# Rmdn2 (Regulator of microtubule dynamics protein 2) in Rattus norvegicus

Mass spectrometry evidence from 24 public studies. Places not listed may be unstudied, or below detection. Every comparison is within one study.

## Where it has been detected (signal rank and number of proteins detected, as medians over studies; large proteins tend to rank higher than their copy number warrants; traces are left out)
- liver | no. 900 of 3400 (11 studies, middle half 840 to 1100)
- primary hepatocytes | no. 1100 of 2200 (1 study)
- kidney | no. 1800 of 5100 (4 studies, 1500 to 2200)
- neurointermediate lobe of pituitary | no. 2300 of 7400 (2 studies)
- ovary | no. 1600 of 2400 (1 study)
- testis | no. 1800 of 2900 (1 study)
- kidney tubules | no. 2700 of 5900 (1 study)
- Sertoli cells | no. 2800 of 4400 (1 study)
- lung | no. 3000 of 5100 (3 studies, 1400 to 3300)
- glomerulus | no. 3600 of 6200 (1 study)
- bone marrow mesenchymal stromal cells | no. 4700 of 7300 (1 study)
- INS-1E cells | no. 7000 of 10000 (1 study)

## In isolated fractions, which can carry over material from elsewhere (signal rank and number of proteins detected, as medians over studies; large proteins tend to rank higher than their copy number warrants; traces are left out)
- liver, microsomes | no. 1100 of 5400 (1 study)

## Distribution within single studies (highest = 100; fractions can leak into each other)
- liver 100, kidney 30, lung 29, testis 21, down to brain 13
- fractions of INS-1E cells: nucleus 100, membranes 16, whole 12

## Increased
- angiotumoroids of primary rat breast tumor cells co-cultured with adipose-derived microvascular fragments in low-attachment culture vs spheroids of primary rat breast tumor cells grown in low-attachment culture | angiotumoroid (tumor cells plus microvascular fragments) vs tumor cell spheroid | 2.1-fold (n=4)

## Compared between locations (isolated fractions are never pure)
- Rattus norvegicus | brain vs liver | quantified only in liver (n=3)
- Rattus norvegicus INS-1E cells | nucleus vs total lysate | 8.1-fold higher (n=3)
- Rattus norvegicus | kidney vs liver | 2.4-fold lower (n=3)
- Rattus norvegicus | liver vs brain | 7.3-fold higher (n=8, technical repeats)
- Rattus norvegicus | testis vs liver, both fresh frozen | 8.1-fold lower (n=4)